Protein content of horse right ventricle (1 to 288 of 4609)

Samples came from the muscular free wall of the right ventricle of horse hearts and were measured by label-free mass spectrometry after high-pH fractionation. The right ventricle pumps blood into the lungs at lower pressure than the left.

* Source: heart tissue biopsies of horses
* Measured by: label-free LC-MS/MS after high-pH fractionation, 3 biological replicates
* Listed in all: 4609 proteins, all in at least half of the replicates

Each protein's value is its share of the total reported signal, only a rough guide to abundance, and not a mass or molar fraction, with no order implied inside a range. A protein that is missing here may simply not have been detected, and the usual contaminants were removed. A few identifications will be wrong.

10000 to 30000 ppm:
gene_name	accession	protein_name
ACO2	ENSECAP00000021462	aconitase 2, mitochondrial
ALB	ENSECAP00000009171	Equus caballus albumin (ALB), mRNA.
MYBPC3	ENSECAP00000023065	myosin binding protein C, cardiac

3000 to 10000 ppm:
gene_name	accession	protein_name
A2M	ENSECAP00000010822	alpha-2-macroglobulin
ACADVL	ENSECAP00000022471	acyl-CoA dehydrogenase, very long chain
ACTC1	ENSECAP00000010864	actin, alpha, cardiac muscle 1
AIFM1	ENSECAP00000002768	apoptosis-inducing factor, mitochondrion-associated, 1
ALDH1A1	ENSECAP00000017558	aldehyde dehydrogenase 1 family, member A1
ALDOA	ENSECAP00000003332	aldolase A, fructose-bisphosphate
ANXA6	ENSECAP00000020333	annexin A6
APOA1	ENSECAP00000007649	apolipoprotein A-I
ATP2A2	ENSECAP00000006104	Equus caballus ATPase, Ca++ transporting, cardiac muscle, slow twitch 2 (ATP2A2), mRNA.
ATP5A1	ENSECAP00000019276	ATP synthase, H+ transporting, mitochondrial F1 complex, alpha subunit 1, cardiac muscle
ATP5B	ENSECAP00000020278	Equus caballus ATP synthase, H+ transporting, mitochondrial F1 complex, beta polypeptide (ATP5B), mRNA.
CKM	ENSECAP00000019848	creatine kinase, muscle
CKMT2	ENSECAP00000021885	creatine kinase, mitochondrial 2 (sarcomeric)
CRYAB	ENSECAP00000010228	crystallin, alpha B
CS	ENSECAP00000014421	Equus caballus citrate synthase (CS), mRNA.
CYCS	ENSECAP00000012031	cytochrome c, somatic
DES	ENSECAP00000011546	desmin
DLD	ENSECAP00000001815	Dihydrolipoyl dehydrogenase
ENO3	ENSECAP00000017870	Equus caballus enolase 3 (beta, muscle) (ENO3), mRNA.
ENSECAG00000014229	ENSECAP00000011888	AHNAK nucleoprotein
ENSECAG00000014414	ENSECAP00000012338	Uncharacterized protein
ENSECAG00000016601	ENSECAP00000014480	Uncharacterized protein
FH	ENSECAP00000018408	fumarate hydratase
FLNC	ENSECAP00000009637	filamin C, gamma
GAPDH	ENSECAP00000019665	Equus caballus glyceraldehyde-3-phosphate dehydrogenase (GAPDH), mRNA.
GOT1	ENSECAP00000000135	Aspartate aminotransferase
GOT2	ENSECAP00000014550	glutamic-oxaloacetic transaminase 2, mitochondrial
GPI	ENSECAP00000016531	glucose-6-phosphate isomerase
HADHA	ENSECAP00000013839	hydroxyacyl-CoA dehydrogenase/3-ketoacyl-CoA thiolase/enoyl-CoA hydratase (trifunctional protein), alpha subunit
HBB	ENSECAP00000008056	Equus caballus hemoglobin, beta (HBB), mRNA.
HSPA8	ENSECAP00000011500	Equus caballus heat shock 70kDa protein 8 (HSPA8), mRNA.
HSPB1	ENSECAP00000017959	heat shock 27kDa protein 1
HSPD1	ENSECAP00000007167	heat shock 60kDa protein 1 (chaperonin)
IDH2	ENSECAP00000005551	isocitrate dehydrogenase 2 (NADP+), mitochondrial
IMMT	ENSECAP00000022172	inner membrane protein, mitochondrial
LDB3	ENSECAP00000022082	LIM domain binding 3
LDHB	ENSECAP00000009370	Equus caballus lactate dehydrogenase B (LDHB), mRNA.
MB	ENSECAP00000015509	Equus caballus myoglobin (MB), mRNA.
MDH1	ENSECAP00000008897	malate dehydrogenase 1, NAD (soluble)
MDH2	ENSECAP00000020738	malate dehydrogenase 2, NAD (mitochondrial)
MYH7	ENSECAP00000019340	Equus caballus myosin, heavy chain 7, cardiac muscle, beta (MYH7), mRNA.
MYOM2	ENSECAP00000016049	myomesin 2
NDUFS1	ENSECAP00000013490	NADH dehydrogenase (ubiquinone) Fe-S protein 1, 75kDa (NADH-coenzyme Q reductase)
NDUFV1	ENSECAP00000018962	NADH dehydrogenase (ubiquinone) flavoprotein 1, 51kDa
NNT	ENSECAP00000014336	nicotinamide nucleotide transhydrogenase
OGDH	ENSECAP00000021677	oxoglutarate (alpha-ketoglutarate) dehydrogenase (lipoamide)
PDHA1	ENSECAP00000002793	pyruvate dehydrogenase (lipoamide) alpha 1
PDHB	ENSECAP00000004469	pyruvate dehydrogenase (lipoamide) beta
PFKM	ENSECAP00000012880	phosphofructokinase, muscle
PGAM2	ENSECAP00000004158	phosphoglycerate mutase 2 (muscle)
PGK1	ENSECAP00000012929	phosphoglycerate kinase 1
PKM	ENSECAP00000006544	Equus caballus pyruvate kinase, muscle (PKM), transcript variant 2, mRNA.
PRDX6	ENSECAP00000019986	peroxiredoxin 6
PYGB	ENSECAP00000020068	phosphorylase, glycogen
PYGM	ENSECAP00000021694	Equus caballus phosphorylase, glycogen, muscle (PYGM), mRNA.
SDHA	ENSECAP00000002219	succinate dehydrogenase complex, subunit A, flavoprotein (Fp)
SPTAN1	ENSECAP00000020229	spectrin, alpha, non-erythrocytic 1
SRL	ENSECAP00000021693	sarcalumenin
SUCLG2	ENSECAP00000020706	succinate-CoA ligase, GDP-forming, beta subunit
TF	ENSECAP00000016524	transferrin
TPI1	ENSECAP00000013340	triosephosphate isomerase 1
TTN	ENSECAP00000013718	titin
TUBB	ENSECAP00000017687	tubulin, beta class I
UQCRC1	ENSECAP00000017921	ubiquinol-cytochrome c reductase core protein I
UQCRC2	ENSECAP00000018932	ubiquinol-cytochrome c reductase core protein II
VCL	ENSECAP00000011640	vinculin

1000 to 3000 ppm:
gene	accession	protein
A1BG	ENSECAP00000013223	alpha-1-B glycoprotein
ACAA2	ENSECAP00000016869	acetyl-CoA acyltransferase 2
ACADM	ENSECAP00000018743	acyl-CoA dehydrogenase, C-4 to C-12 straight chain
ACADS	ENSECAP00000010570	Uncharacterized protein
ACAT1	ENSECAP00000017849	acetyl-CoA acetyltransferase 1
ACSL1	ENSECAP00000008154	acyl-CoA synthetase long-chain family member 1
ACSS1	ENSECAP00000021473	acyl-CoA synthetase short-chain family member 1
AGL	ENSECAP00000009911	amylo-alpha-1, 6-glucosidase, 4-alpha-glucanotransferase
AHSG	ENSECAP00000012774	alpha-2-HS-glycoprotein
AK2	ENSECAP00000021331	adenylate kinase 2
AK3	ENSECAP00000009214	adenylate kinase 3
AKR1B1	ENSECAP00000012587	aldo-keto reductase family 1, member B1 (aldose reductase)
ALDH2	ENSECAP00000015826	Aldehyde dehydrogenase, mitochondrial
ALDH3A2	ENSECAP00000010083	aldehyde dehydrogenase 3 family, member A2
ALDH6A1	ENSECAP00000007658	aldehyde dehydrogenase 6 family, member A1
ALDH7A1	ENSECAP00000008893	aldehyde dehydrogenase 7 family, member A1
ALDOC	ENSECAP00000011062	aldolase C, fructose-bisphosphate
ANXA2	ENSECAP00000011087	Equus caballus annexin A2 (ANXA2), mRNA.
ANXA5	ENSECAP00000005567	annexin A5
ATP1A1	ENSECAP00000022397	ATPase, Na+/K+ transporting, alpha 1 polypeptide
ATP5C1	ENSECAP00000022251	ATP synthase, H+ transporting, mitochondrial F1 complex, gamma polypeptide 1
ATP5F1	ENSECAP00000016105	ATP synthase, H+ transporting, mitochondrial Fo complex, subunit B1
ATP5H	ENSECAP00000007497	ATP synthase, H+ transporting, mitochondrial Fo complex, subunit d
ATP5J	ENSECAP00000015460	ATP synthase, H+ transporting, mitochondrial Fo complex, subunit F6
ATP5O	ENSECAP00000007141	Uncharacterized protein
ATPIF1	ENSECAP00000009617	ATPase inhibitory factor 1
BDH1	ENSECAP00000003563	3-hydroxybutyrate dehydrogenase, type 1
C3	ENSECAP00000005652	Uncharacterized protein
CALM2	ENSECAP00000006446	calmodulin 2 (phosphorylase kinase, delta)
CAMK2D	ENSECAP00000022925	calcium/calmodulin-dependent protein kinase II delta
CASQ2	ENSECAP00000019630	calsequestrin 2 (cardiac muscle)
CAT	ENSECAP00000017490	catalase
CAV1	ENSECAP00000007115	Equus caballus caveolin 1, caveolae protein, 22kDa (CAV1), mRNA.
CAVIN1	ENSECAP00000012691	polymerase I and transcript release factor
CAVIN2	ENSECAP00000018268	serum deprivation response
CDH13	ENSECAP00000018588	Equus caballus cadherin 13, H-cadherin (heart) (CDH13), mRNA.
COL6A3	ENSECAP00000018917	collagen, type VI, alpha 3
COQ9	ENSECAP00000006241	coenzyme Q9
COX4I1	ENSECAP00000009694	cytochrome c oxidase subunit IV isoform 1
COX5A	ENSECAP00000000106	cytochrome c oxidase subunit Va
COX5B	ENSECAP00000006049	cytochrome c oxidase subunit Vb
COX6B1	ENSECAP00000010056	cytochrome c oxidase subunit VIb polypeptide 1 (ubiquitous)
CP	ENSECAP00000010483	Uncharacterized protein
CPT2	ENSECAP00000019528	carnitine palmitoyltransferase 2
CRAT	ENSECAP00000008526	carnitine O-acetyltransferase
CRYZ	ENSECAP00000006503	crystallin, zeta (quinone reductase)
CSRP3	ENSECAP00000013771	cysteine and glycine-rich protein 3 (cardiac LIM protein)
CYC1	ENSECAP00000018094	cytochrome c-1
DCN	O46542	Decorin
DECR1	ENSECAP00000019674	2,4-dienoyl CoA reductase 1, mitochondrial
DLAT	ENSECAP00000019087	dihydrolipoamide S-acetyltransferase
DLST	ENSECAP00000000327	dihydrolipoamide S-succinyltransferase (E2 component of 2-oxo-glutarate complex)
DMD	ENSECAP00000023094	Uncharacterized protein
DPYSL2	ENSECAP00000007999	dihydropyrimidinase-like 2
DYNC1H1	ENSECAP00000022808	dynein, cytoplasmic 1, heavy chain 1
ECH1	ENSECAP00000022525	enoyl CoA hydratase 1, peroxisomal
ECHS1	ENSECAP00000010617	Uncharacterized protein
EEF1A2	ENSECAP00000022685	eukaryotic translation elongation factor 1 alpha 2
EEF2	ENSECAP00000018395	eukaryotic translation elongation factor 2
ENO1	ENSECAP00000004949	Equus caballus enolase 1, (alpha) (ENO1), mRNA.
ENSECAG00000007258	ENSECAP00000005371	Uncharacterized protein
ENSECAG00000008678	ENSECAP00000006859	Uncharacterized protein
ENSECAG00000009556	ENSECAP00000007455	Uncharacterized protein
ENSECAG00000014853	ENSECAP00000012527	Uncharacterized protein
ENSECAG00000021580	ENSECAP00000019071	Uncharacterized protein
ENSECAG00000022042	ENSECAP00000019512	Purine nucleoside phosphorylase
ENSECAG00000023406	ENSECAP00000020957	Uncharacterized protein
ENSECAG00000023715	ENSECAP00000021166	Uncharacterized protein
ENSECAG00000024343	ENSECAP00000021933	Uncharacterized protein
ETFA	ENSECAP00000002000	electron-transfer-flavoprotein, alpha polypeptide
ETFB	ENSECAP00000012800	electron-transfer-flavoprotein, beta polypeptide
ETFDH	ENSECAP00000010444	electron-transferring-flavoprotein dehydrogenase
FABP3	ENSECAP00000022407	fatty acid binding protein 3, muscle and heart (mammary-derived growth inhibitor)
FGA	ENSECAP00000008007	fibrinogen alpha chain
FGG	ENSECAP00000006553	fibrinogen gamma chain
FLNA	ENSECAP00000009429	filamin A, alpha
GDI1	ENSECAP00000015507	GDP dissociation inhibitor 1
GPD1	ENSECAP00000001174	glycerol-3-phosphate dehydrogenase 1 (soluble)
GSTA1	ENSECAP00000014120	Uncharacterized protein
GSTP1	ENSECAP00000018076	glutathione S-transferase pi 1
HADH	ENSECAP00000017807	hydroxyacyl-CoA dehydrogenase
HADHB	ENSECAP00000006247	hydroxyacyl-CoA dehydrogenase/3-ketoacyl-CoA thiolase/enoyl-CoA hydratase (trifunctional protein), beta subunit
HBZ1	P13787	Hemoglobin subunit zeta
HIBADH	ENSECAP00000014667	3-hydroxyisobutyrate dehydrogenase
HIBCH	ENSECAP00000021090	3-hydroxyisobutyryl-CoA hydrolase
HIST1H1C	ENSECAP00000022533	histone cluster 1, H1c
HK1	ENSECAP00000009472	hexokinase 1
HSD17B10	ENSECAP00000013274	hydroxysteroid (17-beta) dehydrogenase 10
HSDL2	ENSECAP00000022450	hydroxysteroid dehydrogenase like 2
HSP90AA1	ENSECAP00000016759	Equus caballus heat shock protein 90kDa alpha (cytosolic), class A member 1 (HSP90AA1), mRNA.
HSP90B1	ENSECAP00000009012	Equus caballus glucose-regulated protein (GRP94), mRNA.
HSPA1A	ENSECAP00000000832	Equus caballus heat shock 70kDa protein 1A (HSPA1A), mRNA.
HSPA5	ENSECAP00000021754	heat shock 70kDa protein 5 (glucose-regulated protein, 78kDa)
HSPA9	ENSECAP00000005923	Equus caballus heat shock 70kDa protein 9 (mortalin) (HSPA9), mRNA.
HSPE1	ENSECAP00000022975	heat shock 10kDa protein 1
HSPG2	ENSECAP00000012479	heparan sulfate proteoglycan 2
IDH3A	ENSECAP00000013156	isocitrate dehydrogenase 3 (NAD+) alpha
IDH3B	ENSECAP00000000387	isocitrate dehydrogenase 3 (NAD+) beta
IDH3G	ENSECAP00000016442	isocitrate dehydrogenase 3 (NAD+) gamma
IGHC1	ENSECAP00000002609	Uncharacterized protein
LAMA2	ENSECAP00000022822	laminin, alpha 2
LAP3	ENSECAP00000016129	leucine aminopeptidase 3
LDHA	ENSECAP00000018516	Equus caballus lactate dehydrogenase A (LDHA), mRNA.
LMNA	ENSECAP00000009322	lamin A/C
LUM	ENSECAP00000015833	Equus caballus lumican (LUM), mRNA.
MAP4	ENSECAP00000003519	microtubule-associated protein 4
MSN	ENSECAP00000010937	moesin
MT-CO2	P48660	Cytochrome c oxidase subunit 2
MYL2	ENSECAP00000006215	myosin, light chain 2, regulatory, cardiac, slow
MYL3	ENSECAP00000015141	myosin, light chain 3, alkali
MYL7	ENSECAP00000016506	myosin, light chain 7, regulatory
MYOM1	ENSECAP00000012012	myomesin 1
NDUFA10	ENSECAP00000018946	NADH dehydrogenase (ubiquinone) 1 alpha subcomplex, 10, 42kDa
NDUFA6	ENSECAP00000019918	NADH dehydrogenase (ubiquinone) 1 alpha subcomplex, 6, 14kDa
NDUFB10	ENSECAP00000018022	NADH dehydrogenase (ubiquinone) 1 beta subcomplex, 10, 22kDa
NDUFB4	ENSECAP00000013247	NADH dehydrogenase (ubiquinone) 1 beta subcomplex, 4, 15kDa
NDUFS2	ENSECAP00000007040	NADH dehydrogenase (ubiquinone) Fe-S protein 2, 49kDa (NADH-coenzyme Q reductase)
NDUFS3	ENSECAP00000011329	NADH dehydrogenase (ubiquinone) Fe-S protein 3, 30kDa (NADH-coenzyme Q reductase)
NDUFS8	ENSECAP00000008039	NADH dehydrogenase (ubiquinone) Fe-S protein 8, 23kDa (NADH-coenzyme Q reductase)
NDUFV2	ENSECAP00000007961	NADH dehydrogenase (ubiquinone) flavoprotein 2, 24kDa
NEBL	ENSECAP00000005834	nebulette
NIPSNAP2	ENSECAP00000022299	glioblastoma amplified sequence
NME2	ENSECAP00000019175	NME1-NME2 readthrough
NPEPPS	ENSECAP00000005954	aminopeptidase puromycin sensitive
OPA1	ENSECAP00000021938	optic atrophy 1 (autosomal dominant)
OXCT1	ENSECAP00000016482	Succinyl-CoA:3-ketoacid-coenzyme A transferase
PARK7	ENSECAP00000014829	parkinson protein 7
PDHX	ENSECAP00000006789	pyruvate dehydrogenase complex, component X
PDLIM1	ENSECAP00000018411	PDZ and LIM domain 1
PEBP1	ENSECAP00000022085	phosphatidylethanolamine binding protein 1
PGFS	ENSECAP00000016342	Equus caballus prostaglandin F synthase (PGFS), mRNA.
PGM1	ENSECAP00000021887	phosphoglucomutase 1
PHB	ENSECAP00000015308	prohibitin
PHB2	ENSECAP00000014670	prohibitin 2
PRDX2	ENSECAP00000009456	peroxiredoxin 2
PRDX3	ENSECAP00000014863	peroxiredoxin 3
REEP5	ENSECAP00000005766	receptor accessory protein 5
RTN4	ENSECAP00000009840	reticulon 4
RYR2	ENSECAP00000022768	ryanodine receptor 2 (cardiac)
SDHB	ENSECAP00000009904	succinate dehydrogenase
SELENBP1	ENSECAP00000015974	selenium binding protein 1
SERPINC1	ENSECAP00000012335	serpin peptidase inhibitor, clade C (antithrombin), member 1
SIRT5	ENSECAP00000022781	sirtuin 5
SLC25A12	ENSECAP00000007703	solute carrier family 25 (aspartate/glutamate carrier), member 12
SLC25A20	ENSECAP00000017462	protein kinase, cAMP-dependent, regulatory, type II, alpha
SLC25A3	ENSECAP00000012953	solute carrier family 25 (mitochondrial carrier
SLC25A4	ENSECAP00000018459	solute carrier family 25 (mitochondrial carrier
SLMAP	ENSECAP00000016877	sarcolemma associated protein
SOD2	ENSECAP00000009823	Equus caballus superoxide dismutase 2, mitochondrial (SOD2), mRNA.
SPTBN1	ENSECAP00000013519	spectrin, beta, non-erythrocytic 1
SUCLA2	ENSECAP00000009321	succinate-CoA ligase, ADP-forming, beta subunit
SUCLG1	ENSECAP00000010895	succinate-CoA ligase, alpha subunit
TLN1	ENSECAP00000015561	talin 1
TNNI3	ENSECAP00000015031	troponin I type 3 (cardiac)
TNNT2	ENSECAP00000019763	troponin T type 2 (cardiac)
TPM3	ENSECAP00000009031	tropomyosin 3
TUBA4A	ENSECAP00000012261	tubulin, alpha 4a
TUFM	ENSECAP00000017340	Tu translation elongation factor, mitochondrial
UBA1	ENSECAP00000012428	ubiquitin-like modifier activating enzyme 1
UGP2	ENSECAP00000014613	UDP-glucose pyrophosphorylase 2
UQCRB	ENSECAP00000007737	ubiquinol-cytochrome c reductase binding protein
UQCRFS1	ENSECAP00000003275	ubiquinol-cytochrome c reductase, Rieske iron-sulfur polypeptide 1
VCP	ENSECAP00000008974	valosin containing protein
VDAC1	ENSECAP00000010473	voltage-dependent anion channel 1
VDAC2	ENSECAP00000013147	voltage-dependent anion channel 2
VDAC3	ENSECAP00000000534	Uncharacterized protein
VIM	ENSECAP00000004638	Equus caballus vimentin (VIM), mRNA.
WARS	ENSECAP00000009237	tryptophanyl-tRNA synthetase
WDR1	ENSECAP00000016546	WD repeat domain 1
YWHAE	ENSECAP00000007582	tyrosine 3-monooxygenase/tryptophan 5-monooxygenase activation protein, epsilon
YWHAZ	ENSECAP00000019551	tyrosine 3-monooxygenase/tryptophan 5-monooxygenase activation protein, zeta

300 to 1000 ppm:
symbol	accession	protein
AFG3L2	ENSECAP00000004939	AFG3-like AAA ATPase 2
ANK3	ENSECAP00000009629	ankyrin 3, node of Ranvier (ankyrin G)
ANXA1	Q8HZM6	Annexin A1
ANXA3	ENSECAP00000016220	annexin A3
ARHGDIA	ENSECAP00000018049	Rho GDP dissociation inhibitor (GDI) alpha
BLVRB	ENSECAP00000000653	biliverdin reductase B (flavin reductase (NADPH))
CANX	ENSECAP00000003374	calnexin
CAST	ENSECAP00000012438	calpastatin
CHCHD3	ENSECAP00000000578	coiled-coil-helix-coiled-coil-helix domain containing 3
CISD1	ENSECAP00000006854	CDGSH iron sulfur domain-containing protein-like protein
CKB	ENSECAP00000007023	creatine kinase, brain
COL6A1	ENSECAP00000020429	collagen, type VI, alpha 1
COL6A2	ENSECAP00000017260	collagen, type VI, alpha 2
COQ8A	ENSECAP00000017787	aarF domain containing kinase 3
ENSECAG00000007371	ENSECAP00000006100	Uncharacterized protein
ENSECAG00000009474	ENSECAP00000007368	Uncharacterized protein
ENSECAG00000010039	ENSECAP00000008049	Uncharacterized protein
ENSECAG00000012754	ENSECAP00000010457	Uncharacterized protein
ENSECAG00000021086	ENSECAP00000018564	D-dopachrome tautomerase
EPB41L3	ENSECAP00000012806	erythrocyte membrane protein band 4.1-like 3
FGB	ENSECAP00000008406	fibrinogen beta chain
GLO1	ENSECAP00000017243	glyoxalase I
GPD1L	ENSECAP00000016068	glycerol-3-phosphate dehydrogenase 1-like
HINT1	ENSECAP00000020620	histidine triad nucleotide binding protein 1
HNRNPA2B1	ENSECAP00000001477	heterogeneous nuclear ribonucleoprotein A2/B1
HRG	ENSECAP00000011089	histidine-rich glycoprotein
HSPB6	ENSECAP00000011478	heat shock protein, alpha-crystallin-related, B6
IVD	ENSECAP00000006186	isovaleryl-CoA dehydrogenase
LAMC1	ENSECAP00000021019	Uncharacterized protein
LDHD	ENSECAP00000008352	lactate dehydrogenase D
MYH6	ENSECAP00000018949	Uncharacterized protein
MYL4	ENSECAP00000018586	myosin, light chain 4, alkali
NDUFA12	ENSECAP00000013513	NADH dehydrogenase (ubiquinone) 1 alpha subcomplex, 12
NDUFA13	ENSECAP00000015459	Uncharacterized protein
NDUFA2	ENSECAP00000020543	NADH dehydrogenase (ubiquinone) 1 alpha subcomplex, 2, 8kDa
NDUFA8	ENSECAP00000020452	NADH dehydrogenase (ubiquinone) 1 alpha subcomplex, 8, 19kDa
NDUFB9	ENSECAP00000015863	NADH dehydrogenase (ubiquinone) 1 beta subcomplex, 9, 22kDa
NDUFS4	ENSECAP00000014727	NADH dehydrogenase (ubiquinone) Fe-S protein 4, 18kDa (NADH-coenzyme Q reductase)
NDUFS6	ENSECAP00000019093	NADH dehydrogenase (ubiquinone) Fe-S protein 6, 13kDa (NADH-coenzyme Q reductase)
PCMT1	ENSECAP00000004162	protein-L-isoaspartate (D-aspartate) O-methyltransferase
PDIA3	ENSECAP00000018075	protein disulfide isomerase family A, member 3
PDLIM5	ENSECAP00000014553	PDZ and LIM domain 5
PRDX5	ENSECAP00000015414	peroxiredoxin 5
S100A1	ENSECAP00000020449	S100 calcium binding protein A1
SLC25A11	ENSECAP00000019786	solute carrier family 25 (mitochondrial carrier
SPI2	ENSECAP00000009723	Equus caballus alpha-1-antitrypsin (SPI2), mRNA.
TAGLN	ENSECAP00000009185	Equus caballus transgelin (TAGLN), mRNA.
TNNC1	ENSECAP00000017881	troponin C type 1 (slow)

The most abundant proteins are sarcomeric components, creatine kinases and mitochondrial energy-metabolism enzymes typical of heart muscle. Albumin, haemoglobin, transferrin and apolipoprotein A-I indicate blood retained in the biopsies.